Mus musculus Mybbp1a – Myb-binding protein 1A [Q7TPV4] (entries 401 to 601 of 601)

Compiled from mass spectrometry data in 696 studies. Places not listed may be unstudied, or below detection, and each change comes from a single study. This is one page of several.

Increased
CYLD-deficient vs wild-type, day 4 of reprogramming — mouse embryonic fibroblasts and early iPSC colonies during reprogramming with Yamanaka factors — 2.1× (n=3)
day 3 vs day 0 of reprogramming, CYLD-deficient — mouse embryonic fibroblasts and early iPSC colonies during reprogramming with Yamanaka factors — 1.6× (n=3)
COX10 knockout vs wild type — gastrocnemius muscle of adult male mice — 1.7× (n=3)
Bud23 knockout (Mck-Cre) vs Cre-negative littermate control — hearts of 26-day-old Bud23 fl/fl mice — 1.9× (n=3)
wild-type Citrobacter rodentium infection vs uninfected — intestinal epithelial cells isolated from the colon of mice — 2.4× (n=2)
unilateral ureteral obstruction vs sham operation — kidney of adult mice — 3.1× (n=5)
ischemia-reperfusion injury vs sham, both on control diet — kidney of male mice — 1.6× (n=3)
Apc/Smad4 intestinal cancer cachexia vs wild-type littermates, females — liver of C57BL/6N-background mice — 1.8× (n=2)
Apc/Smad4 intestinal cancer cachexia vs wild-type littermates, males — liver of C57BL/6N-background mice — 1.8× (n=2)
MYC-driven hepatocellular carcinoma (MYC on) vs normal liver (MYC off) — liver of LAP-tTA/tetO-MYC mice — 6.3× (n=9)
liver-specific Lonp1 knockout vs wild type — liver of mice — 2.7× (n=3)
partial hepatectomy vs control — liver of mice — 1.5× (n=7)
LPS vs saline control — lung of adult male C57BL/6 mice — 1.6× (n=3)
LPS plus insulin vs saline control — lung of adult male C57BL/6 mice — 1.7× (n=3)
low arginine vs normal arginine medium, both with DMSO — mouse MBEC4 brain microvascular endothelial cells — 1.7× (n=3)
low arginine vs normal arginine medium, both with GCN2iB — mouse MBEC4 brain microvascular endothelial cells — 1.6× (n=3)
osmotic stress (sucrose 450 mosm/L, 24 h) vs control medium, both mock transfected — mouse embryonic fibroblast (MEF) cells — 1.5× (n=5)
24 h activation with anti-CD3/CD28 vs resting, young mice — naive CD4+ T cells purified from spleens of mice — 2.9× (n=3)
RANKL vs no RANKL, both with M-CSF and arginine — preosteoclasts derived from mouse bone marrow cells cultured with M-CSF — 1.5× (n=4)
24 h 2D culture of primary hepatocytes vs whole liver — primary hepatocytes isolated from liver of adult male C57BL/6NTac mice and 2D-cultured vs liver of adult male C57BL/6NTac mice — 1.8× (n=8)
Pkp2 conditional knockout vs control — right ventricle of mice — 1.4× (n=5)
spared nerve injury vs sham surgery, 14 days after — sciatic nerve of 4-week-old male mice — 1.6× (n=6)
human aromatase overexpression (AROM+) vs wild type — testis of 11-month-old male mice — 2× (n=3)
Mov10l1 conditional knockout vs littermate control — testes of adult mice — 1.5× (n=5)
exercise training vs sedentary — triceps muscle of mice — 1.7× (n=5)

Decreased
trametinib plus nintedanib (3 days) vs untreated — secreted proteins in concentrated culture supernatant of mouse 9091 pancreatic cancer cells — 50× (n=3)
trametinib plus nintedanib (7 days) vs untreated — secreted proteins in concentrated culture supernatant of mouse 9091 pancreatic cancer cells — 13× (n=3)
Myc knockout vs control — splenic follicular B cells from mice, sorted and activated in culture with anti-IgM and IL-4 for 24 h — 1.6× (n=3)
M1 polarisation vs M0, c-Rel knockout macrophages — conditioned medium (secretome) of cultured c-Rel knockout mouse bone marrow-derived macrophages — 2× (n=4)
4 weeks vs 1 week of age — brain of C57BL/6J mice — 2.2× (n=9)
DSS colitis day 10 vs healthy — decellularized extracellular matrix of colon from mice — 1.7× (n=5)
DSS colitis day 80 vs healthy — decellularized extracellular matrix of colon from mice — 2.8× (n=5)
C. rodentium-attached vs non-attached cells, wild-type infection at 6 dpi — EpCAM+ colonic epithelial cells sorted from distal colon of C57BL/6 mice — 1.9× (n=3)
C. rodentium-attached vs non-attached cells, CRM12 infection at 6 dpi — EpCAM+ colonic epithelial cells sorted from distal colon of C57BL/6 mice — 1.6× (n=3)
oxaliplatin (50 uM, 48 h) vs vehicle — cultured dorsal root ganglion explants of adult wild-type mice — 2.6× (n=4)
oxaliplatin (25 uM, 48 h) vs vehicle — cultured dorsal root ganglion explants of adult wild-type mice — 2.3× (n=4)
2i + LIF medium vs serum + LIF medium — chromatin purified by SPACE from 46C mouse embryonic stem cells — 1.5× (n=2)
RAPIDASH eluate vs sucrose cushion pellet — ribosome-associated proteins enriched by RAPIDASH from mouse E14 embryonic stem cells vs ribosome-containing sucrose cushion pellet from mouse E14 embryonic stem cells — 1.6× (n=3)
day 4 neutrophils vs day 0 progenitors, control cells — neutrophils differentiated from mouse Hoxb8 cells for 4 days vs mouse Hoxb8 cell-derived progenitors, before differentiation — 2.4× (n=3)
high-fat diet-induced obesity vs chow-fed control — inguinal white adipose tissue of adult male C57BL/6J mice — 2.1× (n=5)
differentiated enterocyte-like state (Wnt inhibition with IWP-2) vs crypt-like state (Wnt stimulation with CHIR99021) — mini-gut organoids grown from mouse Lgr5+ intestinal stem cells in Matrigel — 3.2× (n=3)
differentiated (Wnt inhibition, IWP-2) vs crypt-like (Wnt stimulation, CHIR99021) — mini-gut organoids grown in Matrigel from mouse Lgr5+ intestinal stem cells — 3.2× (n=3)
4 weeks vs 1 week of age — kidney of C57BL/6J mice — 2× (n=10)
ethanol vs untreated, in wild-type cells — mouse kidney medullary (KM) cells — 1.6× (n=3)
ethanol vs untreated, in Bbs4 knockout cells — mouse kidney medullary (KM) cells — 1.7× (n=3)
postnatal day 1 vs embryonic day 15.5, wild type — whole lenses of postnatal day 1 C57BL/6J mice vs whole lenses of embryonic day 15.5 C57BL/6J mice — 1.8× (n=3)
high-fat diet vs regular chow diet, 6 months — liver of Ldlr-deficient mice — 1.9× (n=6)
450 mOsm/l medium vs 350 mOsm/l control, both at 37 °C — quiescent primary lung fibroblasts from mice, grown to confluence in culture — 1.3× (n=2)
poly(I:C) (10 µg/ml, 24 h) vs untrained — macrophages differentiated in culture from mouse Hoxb8 progenitors with M-CSF — 1.5× (n=4)
IgE and IL-4 vs untreated — cultured primary mouse mast cells — 1.8× (n=4)
IgE and IL-33 vs untreated — cultured primary mouse mast cells — 1.6× (n=4)
IgE, IL-4 and IL-33 vs untreated — cultured primary mouse mast cells — 1.7× (n=4)
RNF185 shRNA knockdown vs empty pLKO vector control — mouse prostate cancer MPC3 cells — 1.8× (n=3)
postnatal day 15 vs day 10 — oocytes isolated from mouse ovaries — 4.7× (n=6)
postnatal day 21 vs day 15 — oocytes isolated from mouse ovaries — quantified only in P15 (n=6)
ERK inhibitor (24 h) vs DMSO — primary myoblasts isolated from mouse gastrocnemius muscle and expanded in culture — 1.8× (n=3)

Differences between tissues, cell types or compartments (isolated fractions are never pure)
MoVes vs small EVs — extracellular vesicles from mouse 4T1 breast cancer cells — 8.7× lower (n=3)
MoVes vs large EVs — extracellular vesicles from mouse 4T1 breast cancer cells — 6.6× lower (n=3)
brain capillary fraction vs whole brain lysate — Mus musculus — 3.3× higher (n=4)
isolated brain endothelial cells vs full brain tissue — Mus musculus — 4.3× higher (n=4)
FnBPA5-positive vs FnBPA5-negative regions — Salmonella-infected cecal mucosa of adult C57BL/6 mice, laser-capture microdissected, day 3 after infection — 3.1× lower (n=4)
secretory progenitors and deep crypt secretory cells vs stem cells — Mus musculus — 3.1× lower (n=3)
GFP-positive interneurons vs GFP-negative cells, both from sham mice — Mus musculus — 5.5× higher (n=6)
dentate gyrus granule cells vs CA pyramidal cells — Mus musculus — 4× higher (n=2)
dorsal spinal cord vs dorsal root ganglia — Mus musculus — 2× lower (n=6)
villi vs crypts, both pair-fed — Mus musculus — 2.8× lower (n=7)
kidney vs brain — Mus musculus — 1.4× higher (n=2)
kidney vs brain — Mus musculus — 1.5× higher (n=2)
kidney vs liver, ZT4 — Mus musculus nuclear extract — 2.9× lower (n=3)
liver vs brain — Mus musculus — 2.5× higher (n=2)
liver vs brain — Mus musculus — 2× higher (n=2)
lung vs liver, ZT7 — Mus musculus nuclear extract — 5.4× lower (n=3)
nucleus vs whole cell input — mouse neural stem cells — 3.3× higher (n=4)
nucleus vs cytosol — mouse neural stem cells — 11× higher (n=4)
sorted mast cells vs total peritoneal exudate cells — Mus musculus — 1.7× lower (n=6)
pDC vs cDC1 — Mus musculus — 2× lower (n=4)
pDC vs cDC2 — Mus musculus — 1.5× lower (n=4)
outer nuclear layer vs photoreceptor segments, in control mice — Mus musculus — 4.3× higher (n=6)
TIS vs parental cell lysate — Mus musculus T-cell blasts — 19× lower (n=3)
exosomes vs parental cell lysate — Mus musculus T-cell blasts — 1.9× lower (n=3)
TIS vs parental cell lysate — Mus musculus T-cell blasts — 5× lower (n=3)

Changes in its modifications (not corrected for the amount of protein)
S1160 phosphorylation (Q7TPV4): JAK2 V617F vs wild-type JAK2, both untreated — mouse Ba/F3 pro-B cells expressing JAK2 — 2.9× higher (n=4)
S1160 phosphorylation (Q7TPV4): EPO vs untreated, wild-type JAK2 — mouse Ba/F3 pro-B cells expressing JAK2 — 1.8× higher (n=4)
S1160 phosphorylation (Q7TPV4): ruxolitinib and EPO vs EPO alone, wild-type JAK2 — mouse Ba/F3 pro-B cells expressing JAK2 — 2.8× lower (n=4)
S1164 phosphorylation (Q7TPV4): dexamethasone vs untreated, both unstimulated — mouse 3T3-L1 adipocytes differentiated in culture — 2× lower (n=4)
S1164 phosphorylation (Q7TPV4): TNF vs untreated, both unstimulated — mouse 3T3-L1 adipocytes differentiated in culture — 2.3× higher (n=4)
S1164 phosphorylation (Q7TPV4): quizartinib (24 h) vs untreated — mouse Ba/F3 cells expressing FLT3-ITD with the insertion in the juxtamembrane domain — 2.2× lower (n=4)
S1164 phosphorylation (Q7TPV4): etoposide (0.5 µM, 4 h) vs untreated — mouse embryonic stem cells grown in SILAC medium — 2.1× lower (n=2)
S1164 phosphorylation (Q7TPV4): pilocarpine-induced status epilepticus vs mock treatment, both 4 h after, diazepam given to both — hippocampus of adult male C57BL/6N mice — 1.3× higher (n=4)
S1164 phosphorylation (Q7TPV4): day 3 vs day 1 after plating, wild-type Erk1 — mouse NIH3T3 cell clones stably expressing human Erk1 — 2.5× lower (n=3)
S1164 phosphorylation (Q7TPV4): full-length Fgfr2 overexpression vs GFP — mouse NMuMG mammary epithelial cells stably expressing the indicated construct — 1.5× lower (n=4)
S1187 phosphorylation (Q7TPV4): 1 h of epiblast-like cell induction vs untreated — mouse embryonic stem cells (E14TG2a) differentiated towards epiblast-like cells — 4.8× higher (n=4)
S1187 phosphorylation (Q7TPV4): 6 h of epiblast-like cell induction vs untreated — mouse embryonic stem cells (E14TG2a) differentiated towards epiblast-like cells — 5.1× higher (n=4)
S1187 phosphorylation (Q7TPV4): 24 h of epiblast-like cell induction vs untreated — mouse embryonic stem cells (E14TG2a) differentiated towards epiblast-like cells — 5× higher (n=4)
S1187 phosphorylation (Q7TPV4): 72 h of epiblast-like cell induction vs untreated — mouse embryonic stem cells (E14TG2a) differentiated towards epiblast-like cells — 2.7× higher (n=4)
S1198 phosphorylation (Q7TPV4): JAK2 V617F vs wild-type JAK2, both untreated — mouse Ba/F3 pro-B cells expressing JAK2 — 2.4× higher (n=4)
S1198 phosphorylation (Q7TPV4): 72 h of epiblast-like cell induction vs untreated — mouse embryonic stem cells (E14TG2a) differentiated towards epiblast-like cells — 4.2× higher (n=4)
S1198 phosphorylation (UID39067): 0.1 Gy X-rays vs unirradiated, 0.5 h after irradiation — mouse IB10 embryonic stem cells — 1.8× higher (n=6)
S1198 phosphorylation (UID39067): 1 Gy X-rays vs unirradiated, 0.5 h after irradiation — mouse IB10 embryonic stem cells — 1.6× higher (n=6)
S1219 and/or T1220 phosphorylation (Q7TPV4): EPO vs untreated, wild-type JAK2 — mouse Ba/F3 pro-B cells expressing JAK2 — quantified only in WT untreated (n=4)
S1244 phosphorylation (Q7TPV4): EPO vs untreated, wild-type JAK2 — mouse Ba/F3 pro-B cells expressing JAK2 — 1.9× higher (n=4)
S1244 phosphorylation (Q7TPV4): ruxolitinib and EPO vs EPO alone, wild-type JAK2 — mouse Ba/F3 pro-B cells expressing JAK2 — 1.7× lower (n=4)
S1253 phosphorylation (Q7TPV4): TNF vs untreated, both unstimulated — mouse 3T3-L1 adipocytes differentiated in culture — 6.7× higher (n=4)
S1253 phosphorylation (Q7TPV4): quizartinib (24 h) vs untreated — mouse Ba/F3 cells expressing FLT3-ITD with the insertion in the juxtamembrane domain — 3.8× lower (n=4)
S1253 phosphorylation (Q7TPV4): etoposide (0.5 µM, 4 h) vs untreated — mouse embryonic stem cells grown in SILAC medium — 1.6× lower (n=2)
S1253 phosphorylation (Q7TPV4): pilocarpine-induced status epilepticus vs mock treatment, both 4 h after, diazepam given to both — hippocampus of adult male C57BL/6N mice — 1.5× higher (n=4)
S1253 phosphorylation (Q7TPV4): 450 mOsm/l medium vs 350 mOsm/l control, both at 37 °C — quiescent primary lung fibroblasts from mice, grown to confluence in culture — 1.4× lower (n=2)
S1253 phosphorylation (Q7TPV4): day 3 vs day 1 after plating, wild-type Erk1 — mouse NIH3T3 cell clones stably expressing human Erk1 — 3.2× lower (n=3)
S1280 phosphorylation (Q7TPV4): BCNU and auranofin (2 h) vs untreated, both stimulated with insulin — 3T3-L1 adipocytes differentiated in culture from fibroblasts — 1.9× higher (n=4)
S1280 phosphorylation (Q7TPV4): JAK2 V617F vs wild-type JAK2, both untreated — mouse Ba/F3 pro-B cells expressing JAK2 — 1.7× higher (n=4)
S1280 phosphorylation (Q7TPV4): quizartinib (24 h) vs untreated — mouse Ba/F3 cells expressing FLT3-ITD with the insertion in the juxtamembrane domain — 3.2× lower (n=4)
S1280 phosphorylation (Q7TPV4): etoposide (0.5 µM, 4 h) vs untreated — mouse embryonic stem cells grown in SILAC medium — 1.6× lower (n=2)
S1280 phosphorylation (Q7TPV4): 4OHT induction of cRAF-ErT2 (2 h) vs non-induced, both with DMSO — Erk1-knockout, Erk2-null mouse embryonic stem cells expressing analogue-sensitive Erk2 Q103A and inducible cRAF-ErT2 — 1.4× higher (n=3)
S1280 phosphorylation (Q7TPV4): pilocarpine-induced status epilepticus vs mock treatment, both 4 h after, diazepam given to both — hippocampus of adult male C57BL/6N mice — 2.2× higher (n=4)
S1280 phosphorylation (Q7TPV4): pilocarpine-induced status epilepticus vs mock treatment, both 24 h after, diazepam given to both — hippocampus of adult male C57BL/6N mice — 2.1× higher (n=4)
S1280 phosphorylation (Q7TPV4): p38a deletion (4-hydroxytamoxifen) vs ethanol vehicle — mouse mammary tumour cells with a conditional p38a (Mapk14) allele, SILAC-labelled cultures, phosphopeptide-enriched — 1.6× higher (n=7)
S1280 phosphorylation (Q7TPV4): day 3 vs day 1 after plating, wild-type Erk1 — mouse NIH3T3 cell clones stably expressing human Erk1 — 2.8× lower (n=3)
S1303 phosphorylation (Q7TPV4): chronic insulin vs untreated, both insulin-stimulated — mouse 3T3-L1 adipocytes differentiated in culture — 2.8× lower (n=4)
S1303 phosphorylation (Q7TPV4): TNF vs untreated, both insulin-stimulated — mouse 3T3-L1 adipocytes differentiated in culture — 2.1× higher (n=4)
S1303 phosphorylation (Q7TPV4): TNF vs untreated, both unstimulated — mouse 3T3-L1 adipocytes differentiated in culture — 1.8× higher (n=4)
S1303 phosphorylation (Q7TPV4): HBSS starvation (1 h) vs fed DMEM, in ULK1-re-expressing cells — ULK1/ULK2 double knockout mouse embryonic fibroblasts — 1.9× lower (n=5)
S1303 phosphorylation (Q7TPV4): 4OHT induction of cRAF-ErT2 (2 h) vs non-induced, both with DMSO — Erk1-knockout, Erk2-null mouse embryonic stem cells expressing analogue-sensitive Erk2 Q103A and inducible cRAF-ErT2 — 1.7× higher (n=3)
S1303 phosphorylation (Q7TPV4): 32 °C vs 37 °C, both in 350 mOsm/l medium — quiescent primary lung fibroblasts from mice, grown to confluence in culture — 1.6× lower (n=2)
S1303 phosphorylation (Q7TPV4): day 3 vs day 1 after plating, wild-type Erk1 — mouse NIH3T3 cell clones stably expressing human Erk1 — 3.2× lower (n=3)
S1303 phosphorylation (Q7TPV4): day 3 vs day 1 after plating, Erk1 R84H — mouse NIH3T3 cell clones stably expressing human Erk1 — 2.8× lower (n=3)
S1303 phosphorylation (Q7TPV4): Fgfr2 lacking exon 18 vs full-length Fgfr2 — mouse NMuMG mammary epithelial cells stably expressing the indicated construct — 1.5× higher (n=4)
S1308 phosphorylation (Q7TPV4): 4OHT induction of cRAF-ErT2 (2 h) vs non-induced, both with DMSO — Erk1-knockout, Erk2-null mouse embryonic stem cells expressing analogue-sensitive Erk2 Q103A and inducible cRAF-ErT2 — 2.1× higher (n=3)
S1318 phosphorylation (Q7TPV4): EPO vs untreated, wild-type JAK2 — mouse Ba/F3 pro-B cells expressing JAK2 — 2× lower (n=4)
S1318 phosphorylation (Q7TPV4): 9 µM SP600125 (24 h) vs vehicle — immortalised PER2::LUC mouse embryonic fibroblasts — 1.9× lower (n=4)
S1318 phosphorylation (Q7TPV4): day 3 vs day 1 after plating, wild-type Erk1 — mouse NIH3T3 cell clones stably expressing human Erk1 — 5.9× lower (n=3)
S1318 phosphorylation (Q7TPV4): day 3 vs day 1 after plating, Erk1 R84H — mouse NIH3T3 cell clones stably expressing human Erk1 — 22× lower (n=3)
S1318 phosphorylation (Q7TPV4): day 3 vs day 1 after plating, Erk1 R84S — mouse NIH3T3 cell clones stably expressing human Erk1 — 2.5× lower (n=3)
S1318 phosphorylation (Q7TPV4): BVD-523 vs no inhibitor, Erk1 R84S, day 3 — mouse NIH3T3 cell clones stably expressing human Erk1 — 17× lower (n=3)
S1318 phosphorylation (Q7TPV4): full-length Fgfr2 overexpression vs GFP — mouse NMuMG mammary epithelial cells stably expressing the indicated construct — 2.9× lower (n=4)
S1323 phosphorylation (Q7TPV4): dexamethasone vs untreated, both unstimulated — mouse 3T3-L1 adipocytes differentiated in culture — 1.5× lower (n=4)
S1323 phosphorylation (Q7TPV4): etoposide (0.5 µM, 4 h) vs untreated — mouse embryonic stem cells grown in SILAC medium — 4× lower (n=2)
S1323 phosphorylation (Q7TPV4): pilocarpine-induced status epilepticus vs mock treatment, both 4 h after, diazepam given to both — hippocampus of adult male C57BL/6N mice — 1.3× lower (n=4)
S1323 phosphorylation (Q7TPV4): 32 °C vs 37 °C, both in 350 mOsm/l medium — quiescent primary lung fibroblasts from mice, grown to confluence in culture — 1.9× lower (n=2)
S1323 phosphorylation (Q7TPV4): day 3 vs day 1 after plating, wild-type Erk1 — mouse NIH3T3 cell clones stably expressing human Erk1 — 3.3× lower (n=3)
S1323 phosphorylation (Q7TPV4): day 3 vs day 1 after plating, Erk1 R84H — mouse NIH3T3 cell clones stably expressing human Erk1 — 3.6× lower (n=3)
S1325 phosphorylation (Q7TPV4): BCNU and auranofin (2 h) vs untreated, both stimulated with insulin — 3T3-L1 adipocytes differentiated in culture from fibroblasts — 1.5× higher (n=4)
S1325 phosphorylation (Q7TPV4): insulin (100 nM, 10 min) vs no insulin, in dexamethasone-treated cells — mouse 3T3-L1 adipocytes differentiated in culture — 2.4× higher (n=4)
S1325 phosphorylation (Q7TPV4): chronic insulin vs untreated, both insulin-stimulated — mouse 3T3-L1 adipocytes differentiated in culture — 3.8× lower (n=4)
S1325 phosphorylation (Q7TPV4): EPO vs untreated, wild-type JAK2 — mouse Ba/F3 pro-B cells expressing JAK2 — 3.2× higher (n=4)
S1325 phosphorylation (Q7TPV4): ruxolitinib and EPO vs EPO alone, wild-type JAK2 — mouse Ba/F3 pro-B cells expressing JAK2 — 3.6× lower (n=4)
S1325 phosphorylation (Q7TPV4): 72 h of epiblast-like cell induction vs untreated — mouse embryonic stem cells (E14TG2a) differentiated towards epiblast-like cells — 2.2× higher (n=4)
S1325 phosphorylation (Q7TPV4): day 3 vs day 1 after plating, Erk1 R84H — mouse NIH3T3 cell clones stably expressing human Erk1 — 4.4× lower (n=3)
S1325 phosphorylation (Q7TPV4): BVD-523 vs no inhibitor, Erk1 R84S, day 3 — mouse NIH3T3 cell clones stably expressing human Erk1 — 3.2× lower (n=3)
S1329 phosphorylation (Q7TPV4): Ybx1 shRNA knockdown vs non-targeting shRNA — mouse Ba/F3 pro-B cells expressing JAK2 V617F — 2.5× higher (n=4)
S1329 phosphorylation (Q7TPV4): etoposide (0.5 µM, 4 h) vs untreated — mouse embryonic stem cells grown in SILAC medium — 10× lower (n=2)
S1329 phosphorylation (Q7TPV4): 4OHT induction of cRAF-ErT2 (2 h) vs non-induced, both with DMSO — Erk1-knockout, Erk2-null mouse embryonic stem cells expressing analogue-sensitive Erk2 Q103A and inducible cRAF-ErT2 — 1.7× higher (n=3)
S21 phosphorylation (Q7TPV4): ruxolitinib and EPO vs EPO alone, wild-type JAK2 — mouse Ba/F3 pro-B cells expressing JAK2 — 2.3× lower (n=4)
S435 phosphorylation (Q7TPV4): ruxolitinib and EPO vs EPO alone, wild-type JAK2 — mouse Ba/F3 pro-B cells expressing JAK2 — 1.6× lower (n=4)
S559 phosphorylation (Q7TPV4): wild-type ULK1 vs kinase-dead ULK1 — mouse embryonic fibroblast lysate immobilized on beads, on-bead in vitro kinase assay — 15× higher (n=3)
S562 phosphorylation (Q7TPV4): Ybx1 shRNA knockdown vs non-targeting shRNA — mouse Ba/F3 pro-B cells expressing JAK2 V617F — 1.9× higher (n=4)
S562 phosphorylation (Q7TPV4): quizartinib (24 h) vs untreated — mouse Ba/F3 cells expressing FLT3-ITD with the insertion in the juxtamembrane domain — 3.4× higher (n=4)
S6 phosphorylation (Q7TPV4): EPO vs untreated, wild-type JAK2 — mouse Ba/F3 pro-B cells expressing JAK2 — 2.6× higher (n=4)
S6 phosphorylation (Q7TPV4): ruxolitinib and EPO vs EPO alone, wild-type JAK2 — mouse Ba/F3 pro-B cells expressing JAK2 — 2.1× lower (n=4)
S6 phosphorylation (Q7TPV4): HBSS starvation (1 h) vs fed DMEM, in ULK1-re-expressing cells — ULK1/ULK2 double knockout mouse embryonic fibroblasts — 2.4× lower (n=5)
S6 phosphorylation (Q7TPV4): pilocarpine-induced status epilepticus vs mock treatment, both 4 h after, diazepam given to both — hippocampus of adult male C57BL/6N mice — 3.2× higher (n=4)
S6 phosphorylation (Q7TPV4): pilocarpine-induced status epilepticus vs mock treatment, both 24 h after, diazepam given to both — hippocampus of adult male C57BL/6N mice — 2× higher (n=4)
S6 phosphorylation (Q7TPV4): 450 mOsm/l medium vs 350 mOsm/l control, both at 37 °C — quiescent primary lung fibroblasts from mice, grown to confluence in culture — 1.5× lower (n=2)
S6 phosphorylation (Q7TPV4): 32 °C vs 37 °C, both in 350 mOsm/l medium — quiescent primary lung fibroblasts from mice, grown to confluence in culture — 1.9× lower (n=2)
S6 phosphorylation (Q7TPV4): day 3 vs day 1 after plating, wild-type Erk1 — mouse NIH3T3 cell clones stably expressing human Erk1 — 2.8× lower (n=3)
S6 phosphorylation (Q7TPV4): day 3 vs day 1 after plating, Erk1 R84H — mouse NIH3T3 cell clones stably expressing human Erk1 — 2.2× lower (n=3)
S722 phosphorylation (Q7TPV4): Ybx1 shRNA knockdown vs non-targeting shRNA — mouse Ba/F3 pro-B cells expressing JAK2 V617F — 2.7× lower (n=4)
S722 phosphorylation (Q7TPV4): pilocarpine-induced status epilepticus vs mock treatment, both 24 h after, diazepam given to both — hippocampus of adult male C57BL/6N mice — 1.6× higher (n=4)
S742 phosphorylation (Q7TPV4): pilocarpine-induced status epilepticus vs mock treatment, both 24 h after, diazepam given to both — hippocampus of adult male C57BL/6N mice — 8.9× higher (n=4)
T1162 phosphorylation (Q7TPV4): p38a deletion (4-hydroxytamoxifen) vs ethanol vehicle — mouse mammary tumour cells with a conditional p38a (Mapk14) allele, SILAC-labelled cultures, phosphopeptide-enriched — 1.9× higher (n=7)
T1190 phosphorylation (Q7TPV4): 4OHT induction of cRAF-ErT2 (2 h) vs non-induced, both with DMSO — Erk1-knockout, Erk2-null mouse embryonic stem cells expressing analogue-sensitive Erk2 Q103A and inducible cRAF-ErT2 — 5.1× higher (n=3)
T1191 phosphorylation (Q7TPV4): ruxolitinib and EPO vs EPO alone, wild-type JAK2 — mouse Ba/F3 pro-B cells expressing JAK2 — 2.3× lower (n=4)
T1191 phosphorylation (Q7TPV4): quizartinib (24 h) vs untreated — mouse Ba/F3 cells expressing FLT3-ITD with the insertion in the juxtamembrane domain — 3.1× lower (n=4)
T1191 phosphorylation (Q7TPV4): 4OHT induction of cRAF-ErT2 (2 h) vs non-induced, both with DMSO — Erk1-knockout, Erk2-null mouse embryonic stem cells expressing analogue-sensitive Erk2 Q103A and inducible cRAF-ErT2 — 3.5× higher (n=3)
T1232 phosphorylation (Q7TPV4): etoposide (0.5 µM, 4 h) vs untreated — mouse embryonic stem cells grown in SILAC medium — 3× lower (n=2)
T1232 phosphorylation (Q7TPV4): day 3 vs day 1 after plating, wild-type Erk1 — mouse NIH3T3 cell clones stably expressing human Erk1 — 3.1× lower (n=3)
T1251 phosphorylation (Q7TPV4): EPO vs untreated, wild-type JAK2 — mouse Ba/F3 pro-B cells expressing JAK2 — 3.8× higher (n=4)
T1251 phosphorylation (Q7TPV4): etoposide (0.5 µM, 4 h) vs untreated — mouse embryonic stem cells grown in SILAC medium — 2.2× lower (n=2)
T1256 phosphorylation (Q7TPV4): quizartinib (24 h) vs untreated — mouse Ba/F3 cells expressing FLT3-ITD with the insertion in the juxtamembrane domain — 2.3× lower (n=4)
T1256 phosphorylation (Q7TPV4): HBSS starvation (1 h) vs fed DMEM, in ULK1-re-expressing cells — ULK1/ULK2 double knockout mouse embryonic fibroblasts — 2.1× lower (n=5)
T1256 phosphorylation (UID136472): 0.1 Gy X-rays vs unirradiated, 24 h after irradiation — mouse IB10 embryonic stem cells — 1.7× lower (n=6)
T1256 phosphorylation (Q7TPV4): day 3 vs day 1 after plating, wild-type Erk1 — mouse NIH3T3 cell clones stably expressing human Erk1 — 4.8× lower (n=3)
T1256 phosphorylation (Q7TPV4): day 3 vs day 1 after plating, Erk1 R84H — mouse NIH3T3 cell clones stably expressing human Erk1 — 7.6× lower (n=3)
T1256 phosphorylation (Q7TPV4): day 3 vs day 1 after plating, Erk1 R84S — mouse NIH3T3 cell clones stably expressing human Erk1 — 2.6× lower (n=3)
T1256 phosphorylation (Q7TPV4): BVD-523 vs no inhibitor, Erk1 R84S, day 3 — mouse NIH3T3 cell clones stably expressing human Erk1 — 25× lower (n=3)
T1256 phosphorylation (Q7TPV4): Fgfr2 lacking exon 18 vs full-length Fgfr2 — mouse NMuMG mammary epithelial cells stably expressing the indicated construct — quantified only in Fgfr2-dE18 (n=4)
T1277 phosphorylation (Q7TPV4): dexamethasone vs untreated, both insulin-stimulated — mouse 3T3-L1 adipocytes differentiated in culture — 2.5× higher (n=4)
T1277 phosphorylation (Q7TPV4): ruxolitinib and EPO vs EPO alone, wild-type JAK2 — mouse Ba/F3 pro-B cells expressing JAK2 — quantified only in WT RUX+EPO (n=4)
T1277 phosphorylation (Q7TPV4): etoposide (0.5 µM, 4 h) vs untreated — mouse embryonic stem cells grown in SILAC medium — 8.4× lower (n=2)
T1277 phosphorylation (Q7TPV4): day 3 vs day 1 after plating, wild-type Erk1 — mouse NIH3T3 cell clones stably expressing human Erk1 — 4.6× lower (n=3)
T1277 phosphorylation (Q7TPV4): day 3 vs day 1 after plating, Erk1 R84H — mouse NIH3T3 cell clones stably expressing human Erk1 — 4.7× lower (n=3)
T1277 phosphorylation (Q7TPV4): day 3 vs day 1 after plating, Erk1 R84S — mouse NIH3T3 cell clones stably expressing human Erk1 — 2.6× lower (n=3)
T14 phosphorylation (Q7TPV4): BCNU and auranofin (2 h) vs untreated, both stimulated with insulin — 3T3-L1 adipocytes differentiated in culture from fibroblasts — 3.8× higher (n=4)
T14 phosphorylation (Q7TPV4): EPO vs untreated, wild-type JAK2 — mouse Ba/F3 pro-B cells expressing JAK2 — 2× higher (n=4)
T14 phosphorylation (Q7TPV4): ruxolitinib and EPO vs EPO alone, wild-type JAK2 — mouse Ba/F3 pro-B cells expressing JAK2 — 2.3× lower (n=4)
T14 phosphorylation (Q7TPV4): 5 min of epiblast-like cell induction vs untreated — mouse embryonic stem cells (E14TG2a) differentiated towards epiblast-like cells — 2.8× higher (n=4)
T14 phosphorylation (Q7TPV4): 30 min of epiblast-like cell induction vs untreated — mouse embryonic stem cells (E14TG2a) differentiated towards epiblast-like cells — 2.6× higher (n=4)
T14 phosphorylation (Q7TPV4): 4OHT induction of cRAF-ErT2 (2 h) vs non-induced, both with DMSO — Erk1-knockout, Erk2-null mouse embryonic stem cells expressing analogue-sensitive Erk2 Q103A and inducible cRAF-ErT2 — 2.1× higher (n=3)
T14 phosphorylation (Q7TPV4): 1-NM-PP1 vs DMSO pretreatment, both with 4OHT induction — Erk1-knockout, Erk2-null mouse embryonic stem cells expressing analogue-sensitive Erk2 Q103A and inducible cRAF-ErT2 — 2.2× lower (n=3)
T14 phosphorylation (Q7TPV4): day 3 vs day 1 after plating, wild-type Erk1 — mouse NIH3T3 cell clones stably expressing human Erk1 — 3.6× lower (n=3)
T8 phosphorylation (Q7TPV4): 4OHT induction of cRAF-ErT2 (2 h) vs non-induced, both with DMSO — Erk1-knockout, Erk2-null mouse embryonic stem cells expressing analogue-sensitive Erk2 Q103A and inducible cRAF-ErT2 — 3.3× higher (n=3)
T8 phosphorylation (Q7TPV4): 1-NM-PP1 vs DMSO pretreatment, both with 4OHT induction — Erk1-knockout, Erk2-null mouse embryonic stem cells expressing analogue-sensitive Erk2 Q103A and inducible cRAF-ErT2 — 2.7× lower (n=3)